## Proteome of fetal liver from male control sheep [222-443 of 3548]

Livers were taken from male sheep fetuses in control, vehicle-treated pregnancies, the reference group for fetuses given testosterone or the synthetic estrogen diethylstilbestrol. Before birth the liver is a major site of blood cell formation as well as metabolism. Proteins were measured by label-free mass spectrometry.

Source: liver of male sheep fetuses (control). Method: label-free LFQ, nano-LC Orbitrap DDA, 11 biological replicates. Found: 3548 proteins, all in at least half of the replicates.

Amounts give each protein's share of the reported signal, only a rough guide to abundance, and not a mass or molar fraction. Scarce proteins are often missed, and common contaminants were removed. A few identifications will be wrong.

* RPLP2 (Large ribosomal subunit protein P2) [P42899] from Bos taurus  630 ppm
* PGAM1 (Phosphoglycerate mutase 1) [Q3SZ62] from Bos taurus  630 ppm
* ECI2 (Enoyl-CoA delta isomerase 2) [W5NQ36] from Ovis aries  630 ppm
* RPS7 (Small ribosomal subunit protein eS7) [A6H769] from Bos taurus  620 ppm
* CSE1L (Exportin-2) [A5D785] from Bos taurus  620 ppm
* HOGA1 (4-hydroxy-2-oxoglutarate aldolase 1) [W5PMQ2] from Ovis aries  610 ppm
* ETFA (Electron transfer flavoprotein subunit alpha, mitochondrial) [F1MWR3] from Bos taurus  610 ppm
* ALDH8A1 (2-aminomuconic semialdehyde dehydrogenase) [Q0P5F9] from Bos taurus  610 ppm
* RPL3 (Large ribosomal subunit protein uL3) [P39872] from Bos taurus  610 ppm
* DYNC1H1 (Dynein cytoplasmic 1 heavy chain 1) [W5NYP8] from Ovis aries  600 ppm
* FLNA (Filamin A) [W5P5A0] from Ovis aries  600 ppm
* VDAC2 (Non-selective voltage-gated ion channel VDAC2) [P68002] from Bos taurus  600 ppm
* GALM (Aldose 1-epimerase) [W5PGC5] from Ovis aries  600 ppm
* ETFB (Electron transfer flavoprotein subunit beta) [Q2TBV3] from Bos taurus  600 ppm
* RPS12 (Small ribosomal subunit protein eS12) [Q76I81] from Bos taurus  600 ppm
* FH (Fumarate hydratase, mitochondrial) [P10173] from Sus scrofa  590 ppm
* HKDC1 (Hexokinase domain containing 1) [W5P5V2] from Ovis aries  580 ppm
* HSD17B4 (Hydroxysteroid 17-beta dehydrogenase 4) [W5NRH5] from Ovis aries  580 ppm
* LOC101102605 (Nucleophosmin) [I3LUP6] from Sus scrofa  580 ppm
* RPLP1 (Large ribosomal subunit protein P1) [Q56K14] from Bos taurus  570 ppm
* SELENBP1 (Selenium binding protein 1) [W5QIK8] from Ovis aries  570 ppm
* IDH2 (Isocitrate dehydrogenase [NADP], mitochondrial) [Q04467] from Bos taurus  570 ppm
* HNRNPA1 (Heterogeneous nuclear ribonucleoprotein A1) [P09867] from Bos taurus  560 ppm
* HDLBP (High density lipoprotein binding protein) [W5Q8Y5] from Ovis aries  560 ppm
* SUCLG2 (Succinate--CoA ligase) [W5PL67] from Ovis aries  560 ppm
* ERAF (Alpha hemoglobin stabilizing protein) [A8VIE7] from Ovis aries  560 ppm
* AASS (Aminoadipate-semialdehyde synthase) [W5QB58] from Ovis aries  560 ppm
* PKLR (Pyruvate kinase) [Q3S331] from Ovis aries  560 ppm
* C21orf33 (Chromosome 21 open reading frame 33) [C5IWT4] from Ovis aries  550 ppm
* W5Q8J3 (Uncharacterized protein) from Ovis aries  550 ppm
* LAP3 (Leucine aminopeptidase 3) [W5NZQ2] from Ovis aries  550 ppm
* CCT2 (Uncharacterized protein) [W5QGG6] from Ovis aries  550 ppm
* ERP44 (Endoplasmic reticulum resident protein 44) [Q3T0L2] from Bos taurus  550 ppm
* ABHD14B (Putative protein-lysine deacylase ABHD14B) [A7YY28] from Bos taurus  540 ppm
* MPST (Sulfurtransferase) [Q3MHG3] from Bos taurus  540 ppm
* GPI (Glucose-6-phosphate isomerase) [W5P323] from Ovis aries  540 ppm
* H1-2 (Histone H1.2) [P02253] from Bos taurus  540 ppm
* C11orf54 (Ester hydrolase C11orf54 homolog) [Q2HJH3] from Bos taurus  540 ppm
* ACTN1 (Alpha-actinin-1) [Q3B7N2] from Bos taurus  540 ppm
* ASL (Uncharacterized protein) [W5NRA9] from Ovis aries  530 ppm
* CPT2 (Carnitine palmitoyltransferase 2) [F6XKH9] from Equus caballus  530 ppm
* AGL (Amylo-alpha-1, 6-glucosidase, 4-alpha-glucanotransferase) [W5Q8M3] from Ovis aries  530 ppm
* GSTM2 (Uncharacterized protein) [F6Q751] from Bos taurus  530 ppm
* PRDX6 (Peroxiredoxin-6) [O77834] from Bos taurus  530 ppm
* ADK (Adenosine kinase) [W5PFM8] from Ovis aries  520 ppm
* AKR1B1 (Uncharacterized protein) [U5ILF5] from Capra hircus  520 ppm
* PABPC1 (Polyadenylate-binding protein 1) [P61286] from Bos taurus  510 ppm
* AGMAT (Agmatinase) [E1BLC0] from Bos taurus  510 ppm
* PCBD1 (Pterin-4-alpha-carbinolamine dehydratase) [Q3ZBD3] from Bos taurus  510 ppm
* RPN2 (Ribophorin II) [W5Q8Q7] from Ovis aries  510 ppm
* CMBL (Uncharacterized protein) [W5PXJ8] from Ovis aries  510 ppm
* FKBP4 (Peptidylprolyl isomerase) [W5PNZ5] from Ovis aries  510 ppm
* PARK7 (Parkinson disease protein 7 homolog) [Q5E946] from Bos taurus  510 ppm
* HYOU1 (Hypoxia up-regulated 1) [W5PSK1] from Ovis aries  510 ppm
* RPL12 (Large ribosomal subunit protein uL11) [P61284] from Bos taurus  500 ppm
* COPA (Coatomer subunit alpha) [Q27954] from Bos taurus  500 ppm
* ATP5PD (ATP synthase peripheral stalk subunit d, mitochondrial) [P13620] from Bos taurus  500 ppm
* FTCD (Formimidoyltransferase cyclodeaminase) [W5PTU2] from Ovis aries  490 ppm
* W5Q3C2 (Uncharacterized protein) from Ovis aries  490 ppm
* UQCRC1 (Cytochrome b-c1 complex subunit 1, mitochondrial) [P31800] from Bos taurus  490 ppm
* ACTR3 (Actin-related protein 3) [P61157] from Bos taurus  490 ppm
* SLC4A1 (Anion exchange protein) [W5PD87] from Ovis aries  490 ppm
* ACADS (Short-chain-specific acyl-CoA dehydrogenase, mitochondrial) [F1MVL2] from Bos taurus  480 ppm
* CPS1 (Carbamoyl-phosphate synthase 1) [F1SSS0] from Sus scrofa  480 ppm
* ANXA1 (Annexin) [W5PSZ5] from Ovis aries  480 ppm
* EPRS (Glutamyl-prolyl-tRNA synthetase) [W5PQF8] from Ovis aries  480 ppm
* CA2 (Carbonic anhydrase 2) [W5PTU7] from Ovis aries  480 ppm
* GNE (Glucosamine (UDP-N-acetyl)-2-epimerase/N-acetylmannosamine kinase) [F1MIL9] from Bos taurus  480 ppm
* PF4 (Platelet factor 4) [P30035] from Ovis aries  480 ppm
* YWHAZ (14-3-3 protein zeta/delta) [P63103] from Bos taurus  470 ppm
* PNPO (Pyridoxamine 5-phosphate oxidase) [W5PCU5] from Ovis aries  470 ppm
* PTBP1 (Polypyrimidine tract-binding protein 1) [Q8WN55] from Bos taurus  470 ppm
* W5QFZ3 (T-complex protein 1 subunit delta) from Ovis aries  470 ppm
* CCT7 (T-complex protein 1 subunit eta) [Q2NKZ1] from Bos taurus  470 ppm
* RPS4 (Small ribosomal subunit protein eS4) [P79103] from Bos taurus  470 ppm
* PPP2R1A (Serine/threonine-protein phosphatase 2A 65 kDa regulatory subunit A alpha isoform) [Q32PI5] from Bos taurus  470 ppm
* HBB (Hemoglobin subunit beta) [P02075] from Ovis aries  470 ppm
* PLEC (Plectin) [E1BF59] from Bos taurus  470 ppm
* RPL7A (Large ribosomal subunit protein eL8) [Q2TBQ5] from Bos taurus  470 ppm
* COPB1 (Coatomer subunit beta) [F1S982] from Sus scrofa  470 ppm
* HSDL2 (Hydroxysteroid dehydrogenase like 2) [W5P973] from Ovis aries  470 ppm
* DDT (D-dopachrome decarboxylase) [A5PK65] from Bos taurus  470 ppm
* ST13 (Heat shock 70kD protein binding protein) [A7E3S8] from Bos taurus  460 ppm
* TCP1 (T-complex 1) [L7MS18] from Equus caballus  460 ppm
* ATP5PO (ATP synthase peripheral stalk subunit OSCP, mitochondrial) [P13621] from Bos taurus  450 ppm
* GCDH (Glutaryl-CoA dehydrogenase) [W5PKD2] from Ovis aries  450 ppm
* HNRPD (Heterogeneous nuclear ribonucleoprotein D) [A5D9H5] from Bos taurus  450 ppm
* TXNDC17 (Thioredoxin domain containing 17) [C5IWT7] from Ovis aries  450 ppm
* MATR3 (Uncharacterized protein) [F1RGI7] from Sus scrofa  450 ppm
* CARHSP1 (Calcium regulated heat stable protein 1) [Q2NKU4] from Bos taurus  450 ppm
* MYL6 (Myosin light polypeptide 6) [P60662] from Bos taurus  450 ppm
* CTSD (Cathepsin D) [X2J1X8] from Capra hircus  440 ppm
* W5NZQ8 (Uncharacterized protein) from Ovis aries  440 ppm
* TGM2 (Transglutaminase 2) [W5QB02] from Ovis aries  440 ppm
* ACY1 (Uncharacterized protein) [F1MR63] from Bos taurus  440 ppm
* NADK2 (NAD kinase 2, mitochondrial) [F1MV80] from Bos taurus  440 ppm
* ACAD10 (Acyl-CoA dehydrogenase family member 10) [W5QBS0] from Ovis aries  440 ppm
* A0A287AFJ8 (Glutamate dehydrogenase) from Sus scrofa  440 ppm
* W5P1S6 (Dolichyl-diphosphooligosaccharide--protein glycosyltransferase subunit 1) from Ovis aries  440 ppm
* LOC105611550 (Uncharacterized protein) [W5PJU2] from Ovis aries  440 ppm
* SRR (Serine racemase) [A0JNI4] from Bos taurus  430 ppm
* MYL9 (Myosin regulatory light polypeptide 9) [Q5E9E2] from Bos taurus  430 ppm
* RIDA (Reactive intermediate imine deaminase A homolog) [W5P8I3] from Ovis aries  430 ppm
* UROD (Uroporphyrinogen decarboxylase) [Q8HY31] from Ovis aries  430 ppm
* LOC101109212 (60S ribosomal protein L6) [B0LRM7] from Ovis aries  420 ppm
* HADH (Hydroxyacyl-CoA dehydrogenase) [W5PEH2] from Ovis aries  420 ppm
* TPM3 (Tropomyosin alpha-3 chain) [Q5KR47] from Bos taurus  420 ppm
* WDR1 (WD repeat-containing protein 1) [Q2KJH4] from Bos taurus  420 ppm
* GLO1 (Lactoylglutathione lyase) [A4FUZ1] from Bos taurus  420 ppm
* QDPR (Quinoid dihydropteridine reductase) [W5PKX5] from Ovis aries  410 ppm
* RPL23 (Large ribosomal subunit protein uL14) [Q3T057] from Bos taurus  410 ppm
* RPL27 (Large ribosomal subunit protein eL27) [P61356] from Bos taurus  410 ppm
* LMNA (Lamin A/C) [W5P640] from Ovis aries  410 ppm
* KPNB1 (Karyopherin subunit beta 1) [E1BFV0] from Bos taurus  400 ppm
* ETHE1 (Persulfide dioxygenase ETHE1, mitochondrial) [Q3T094] from Bos taurus  400 ppm
* H2AZ2/H2AZ1 (Histone H2A.V) [Q32LA7] from Ovis aries  400 ppm
* PRDX4 (Peroxiredoxin 4) [W5Q532] from Ovis aries  400 ppm
* YWHAQ (14-3-3 protein theta) [Q3SZI4] from Bos taurus  400 ppm
* GFPT1 (GFPT1 protein) [A8E645] from Bos taurus  400 ppm
* CYB5B (Cytochrome b5 type B) [W5P066] from Ovis aries  400 ppm
* HNRNPF (Heterogeneous nuclear ribonucleoprotein F) [Q5E9J1] from Bos taurus  390 ppm
* RPL7 (Large ribosomal subunit protein uL30) [Q58DT1] from Bos taurus  390 ppm
* RPS16 (Small ribosomal subunit protein uS9) [Q3T0X6] from Bos taurus  390 ppm
* DPYD (Dihydropyrimidine dehydrogenase) [W5Q7Y9] from Ovis aries  390 ppm
* ALDH3A2 (Aldehyde dehydrogenase) [W5Q9L8] from Ovis aries  390 ppm
* SERPINH1 (Serpin H1) [Q2KJH6] from Bos taurus  390 ppm
* DDX39B (Spliceosome RNA helicase DDX39B) [Q3T147] from Bos taurus  390 ppm
* RPL30 (Large ribosomal subunit protein eL30) [Q3T0D5] from Bos taurus  390 ppm
* FAHD2A (Uncharacterized protein) [W5PXA6] from Ovis aries  380 ppm
* RPL10/RPL10L (Large ribosomal subunit protein uL16) [Q9XSI3] from Ovis aries  380 ppm
* UROC1 (Urocanate hydratase 1) [E1BD93] from Bos taurus  380 ppm
* APOA1 (Apolipoprotein A-I) [P15497] from Bos taurus  380 ppm
* ACADM (Medium-chain specific acyl-CoA dehydrogenase, mitochondrial) [Q3SZB4] from Bos taurus  380 ppm
* RPS2 (Small ribosomal subunit protein uS5) [O18789] from Bos taurus  380 ppm
* HIBCH (3-hydroxyisobutyryl-CoA hydrolase, mitochondrial) [W5Q437] from Ovis aries  380 ppm
* MYH10 (Myosin heavy chain 10) [W5NU63] from Ovis aries  380 ppm
* ANP32B (Acidic leucine-rich nuclear phosphoprotein 32 family member B) [Q3SZC6] from Ovis aries  380 ppm
* CPOX (Coproporphyrinogen oxidase) [E1BKY9] from Bos taurus  380 ppm
* eef1d (Eukaryotic translation elongation factor 1 delta transcript variant 2) [L7R4Y6] from Bos taurus  370 ppm
* PCBP2 (Uncharacterized protein) [A0A287BHL0] from Sus scrofa  370 ppm
* A0A287BNS9 (Uncharacterized protein) from Sus scrofa  370 ppm
* NDUFS1 (NADH:ubiquinone oxidoreductase core subunit S1) [W5QB34] from Ovis aries  370 ppm
* W5P228 (Uncharacterized protein) from Ovis aries  370 ppm
* A2M (Alpha-2-macroglobulin) [W5NSA6] from Ovis aries  360 ppm
* ACSS3 (Acyl-CoA synthetase short chain family member 3) [W5Q0R0] from Ovis aries  360 ppm
* MCM4 (DNA helicase) [W5PTC8] from Ovis aries  360 ppm
* CCT6A (T-complex protein 1 subunit zeta) [Q3MHL7] from Bos taurus  360 ppm
* GAMT (Guanidinoacetate N-methyltransferase) [Q2TBQ3] from Bos taurus  360 ppm
* W5QAB6 (Serine--pyruvate aminotransferase) from Ovis aries  350 ppm
* SDHB (Succinate dehydrogenase [ubiquinone] iron-sulfur subunit, mitochondrial) [Q3T189] from Bos taurus  350 ppm
* RPL24 (Large ribosomal subunit protein eL24) [Q862I1] from Bos taurus  350 ppm
* RPS13 (Small ribosomal subunit protein uS15) [P62279] from Bos taurus  350 ppm
* LOC100158003 (Tubulin alpha chain) [F1SR80] from Sus scrofa  350 ppm
* MSN (Moesin) [W5P4R1] from Ovis aries  350 ppm
* DHX9 (ATP-dependent RNA helicase A) [Q28141] from Bos taurus  350 ppm
* ANK1 (Ankyrin 1) [W5NXI6] from Ovis aries  350 ppm
* SUCLG1 (Succinate--CoA ligase) [W5QGQ8] from Ovis aries  340 ppm
* PSMD2 (26S proteasome non-ATPase regulatory subunit 2) [P56701] from Bos taurus  340 ppm
* ALDH4A1 (Delta-1-pyrroline-5-carboxylate dehydrogenase, mitochondrial) [A7YWE4] from Bos taurus  340 ppm
* GSTK1 (Glutathione S-transferase kappa) [W5Q894] from Ovis aries  340 ppm
* RBP4 (Retinol binding protein 4) [A0A0S2Z3B4] from Capra hircus  340 ppm
* TARS (Threonyl-tRNA synthetase) [W5PR81] from Ovis aries  340 ppm
* EIF4G1 (Eukaryotic translation initiation factor 4 gamma 1) [W5QHD6] from Ovis aries  340 ppm
* AIFM1 (Apoptosis inducing factor mitochondria associated 1) [W5Q1F6] from Ovis aries  340 ppm
* LONP1 (Lon protease homolog, mitochondrial) [W5P994] from Ovis aries  340 ppm
* AP2B1 (AP-2 complex subunit beta) [P63009] from Bos taurus  340 ppm
* RPL9 (Large ribosomal subunit protein uL6) [Q3SYR7] from Bos taurus  340 ppm
* GPD1 (Glycerol-3-phosphate dehydrogenase [NAD(+)], cytoplasmic) [Q5EA88] from Bos taurus  340 ppm
* RPL21 (Large ribosomal subunit protein eL21) [A5JSS2] from Capra hircus  340 ppm
* CRYZ (Crystallin zeta) [W5PSF8] from Ovis aries  340 ppm
* DDX17 (DEAD-box helicase 17) [F1SKQ0] from Sus scrofa  340 ppm
* HINT1 (Adenosine 5'-monophosphoramidase HINT1) [P62958] from Bos taurus  330 ppm
* PSME1 (Proteasome activator complex subunit 1) [Q4U5R3] from Bos taurus  330 ppm
* RPS6 (Small ribosomal subunit protein eS6) [Q5E995] from Bos taurus  330 ppm
* CALU (Calumenin) [Q3T0K1] from Bos taurus  330 ppm
* SARS (Seryl-tRNA synthetase) [W5QCS4] from Ovis aries  330 ppm
* PSPH (Uncharacterized protein) [W5PJN0] from Ovis aries  330 ppm
* CTNNA1 (Catenin alpha 1) [W5Q5C7] from Ovis aries  330 ppm
* LOC101114075 (Sulfotransferase) [W5NZJ1] from Ovis aries  330 ppm
* RPS5 (Small ribosomal subunit protein uS7) [Q5E988] from Bos taurus  330 ppm
* RPS11 (Small ribosomal subunit protein uS17) [Q3T0V4] from Bos taurus  330 ppm
* RPS15A (Small ribosomal subunit protein uS8) [Q76I82] from Bos taurus  330 ppm
* ALDH18A1 (Delta-1-pyrroline-5-carboxylate synthase) [Q2KJH7] from Bos taurus  330 ppm
* VCL (Vinculin) [F1N789] from Bos taurus  320 ppm
* ATP5F1C (ATP synthase F(1) complex subunit gamma, mitochondrial) [P05631] from Bos taurus  320 ppm
* H (Hemagglutinin glycoprotein) [P41355] from Rinderpest virus  320 ppm
* ASGR2 (Asialoglycoprotein receptor 2) [W5PJV4] from Ovis aries  320 ppm
* HEMGN (Hemogen) [W5PNE3] from Ovis aries  320 ppm
* ZADH2 (Zinc binding alcohol dehydrogenase domain containing 2) [W5P382] from Ovis aries  320 ppm
* AGXT2 (Alanine--glyoxylate aminotransferase 2) [W5PPB3] from Ovis aries  320 ppm
* CBS (Cystathionine beta-synthase) [F1MEW4] from Bos taurus  320 ppm
* YWHAB (14-3-3 protein beta/alpha) [F1SDR7] from Sus scrofa  320 ppm
* RPL18 (Uncharacterized protein) [W5PQR5] from Ovis aries  310 ppm
* RPS10 (Small ribosomal subunit protein eS10) [Q3T0F4] from Bos taurus  310 ppm
* PON3 (Paraoxonase 3) [W5NYJ0] from Ovis aries  310 ppm
* HIBADH (3-hydroxyisobutyrate dehydrogenase, mitochondrial) [Q2HJD7] from Bos taurus  310 ppm
* PEG10 (Uncharacterized protein) [F1MTJ4] from Bos taurus  310 ppm
* SHMT1 (Serine hydroxymethyltransferase, cytosolic) [P35623] from Ovis aries  310 ppm
* RPL5 (Large ribosomal subunit protein uL18) [Q58DW5] from Bos taurus  310 ppm
* PSMA7 (Proteasome subunit alpha type-7) [Q3ZBG0] from Bos taurus  310 ppm
* STIP1 (Stress-induced-phosphoprotein 1) [Q3ZBZ8] from Bos taurus  310 ppm
* PGM1 (Phosphoglucomutase-1) [Q08DP0] from Bos taurus  300 ppm
* SPTA1 (Spectrin alpha, erythrocytic 1) [W5PC91] from Ovis aries  300 ppm
* HDGF (Heparin binding growth factor) [W5P8R3] from Ovis aries  300 ppm
* SOD2 (Superoxide dismutase [Mn], mitochondrial) [P41976] from Bos taurus  300 ppm
* MUT (Methylmalonyl-CoA mutase) [Q0III1] from Bos taurus  300 ppm
* AKR1D1 (Aldo-keto reductase family 1 member D1) [E1BBT0] from Bos taurus  300 ppm
* RPL22 (Large ribosomal subunit protein eL22) [P67985] from Sus scrofa  300 ppm
* ACTR2 (Actin-related protein 2) [A7MB62] from Bos taurus  300 ppm
* HPRT1 (Hypoxanthine-guanine phosphoribosyltransferase) [Q45FY6] from Sus scrofa  300 ppm
* PSAT1 (Phosphoserine aminotransferase) [A6QR28] from Bos taurus  300 ppm
* MAP4 (Microtubule-associated protein) [W5NXB5] from Ovis aries  300 ppm
* COX6A1 (Cytochrome c oxidase subunit 6A1, mitochondrial) [P13182] from Bos taurus  290 ppm
* PCNA (Proliferating cell nuclear antigen) [Q3ZBW4] from Bos taurus  290 ppm
* CANX (Calnexin) [W5NYZ5] from Ovis aries  290 ppm
* KRT19 (Keratin, type I cytoskeletal 19) [P08728] from Bos taurus  290 ppm
* DDB1 (DNA damage-binding protein 1) [A1A4K3] from Bos taurus  290 ppm
* RPS15 (Small ribosomal subunit protein uS19) [Q56K10] from Bos taurus  290 ppm
* PGFSL2 (Prostaglandin F synthase-like2 protein) [Q8HZ62] from Bos taurus  290 ppm
* CTSD (Cathepsin D) [Q9MZS8] from Ovis aries  290 ppm
* ALDH1A1 (Retinal dehydrogenase 1) [F7CKH3] from Equus caballus  290 ppm
* LDHA (L-lactate dehydrogenase A chain) [P19858] from Bos taurus  290 ppm